Muribaculum intestinale culture supernatant against sterile broth

Muribaculum intestinale belongs to the Muribaculaceae, a family of Bacteroidales that is abundant in the mouse gut. An isolate from the mouse intestine was grown anaerobically in mucin-supplemented brain heart infusion broth to early plateau phase. Its supernatant was compared with uninoculated broth to see which compounds it consumes and which it releases.

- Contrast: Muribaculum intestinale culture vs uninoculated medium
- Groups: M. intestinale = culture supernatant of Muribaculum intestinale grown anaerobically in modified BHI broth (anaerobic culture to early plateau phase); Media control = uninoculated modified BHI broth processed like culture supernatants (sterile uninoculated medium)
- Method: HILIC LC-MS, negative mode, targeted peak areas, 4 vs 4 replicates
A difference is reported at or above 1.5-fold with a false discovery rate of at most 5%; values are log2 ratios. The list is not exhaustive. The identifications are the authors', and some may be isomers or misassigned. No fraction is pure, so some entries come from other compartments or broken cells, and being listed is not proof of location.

Of 109 compounds tested, 20 were higher and 11 lower in “M. intestinale” than in “Media control”.

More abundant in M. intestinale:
metabolite,log2_fold_change,same_direction_in
Thymine,+6.3,4/4
Glutamine,+5.9,4/4
Ribose,+4.1,4/4
3-Methyl-2-oxovaleric acid,+3.4,4/4
Deoxyuridine,+3.4,4/4
Glutathione,+3.0,4/4
Thymidine,+2.6,4/4
Ketoleucine,+2.5,4/4
Succinic acid,+2.5,4/4
N-Acetylserine,+2.3,4/4
Fumaric acid,+2.2,4/4
Dihydroorotic acid,+2.2,4/4
Phosphoserine,+1.9,4/4
Xanthine,+1.7,4/4
Proline,+1.6,4/4
Adenine,+1.5,4/4
N-Acetylcysteine,+1.3,4/4
Cysteine,+1.3,4/4
Glucose 6-phosphate,+1.1,4/4
Uracil,+0.9,4/4

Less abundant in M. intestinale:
metabolite,log2_fold_change,same_direction_in
UMP,-3.4,4/4
cGMP,-2.4,4/4
12-Hydroxylauric acid,-2.2,4/4
cAMP,-1.9,4/4
"2',3'-Cyclic CMP",-1.6,4/4
Glycerol 3-phosphate,-1.6,4/4
Guanine,-1.2,4/4
Hippuric acid,-1.0,4/4
Carnosine,-0.6,4/4
Adenosine,-0.6,4/4
Indoxyl sulfate,-0.6,4/4

Thymine, deoxyuridine and thymidine rose together with ribose, pointing to release or breakdown of pyrimidine nucleosides. Succinate and fumarate also accumulated, as expected for a succinate-producing member of the Bacteroidales. UMP and the cyclic nucleotides cAMP, cGMP and 2',3'-cyclic CMP fell.